At4g12640 – RNA recognition motif (RRM)-containing protein, Arabidopsis thaliana

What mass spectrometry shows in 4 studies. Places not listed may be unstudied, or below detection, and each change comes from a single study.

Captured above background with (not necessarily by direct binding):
  GBPL3-TurboID-3HA pull-down vs wild-type control pull-down, in streptavidin pull-downs from biotin-treated 7-day-old Arabidopsis thaliana seedlings: quantified only in GBPL3 bait (n=2)
  GFP-AGO1 pull-down vs Col-0 (no GFP) control pull-down, both after 1 h at 37°C, in anti-GFP pull-downs from Arabidopsis thaliana seedlings: quantified only in GFP-AGO1 bait (n=4)
  PININ-TurboID vs TurboID-YFP control, in streptavidin pull-downs from 10-day-old Arabidopsis thaliana seedlings: quantified only in PININ-TurboID (n=3)
  SR45-TurboID vs TurboID-YFP control, in streptavidin pull-downs from 10-day-old Arabidopsis thaliana seedlings: quantified only in SR45-TurboID (n=3)
  RSB-TurboID pull-down vs YFP-TurboID control, in streptavidin pull-downs from biotin-treated Arabidopsis thaliana seedlings expressing TurboID fusions: 3.4-fold (n=3)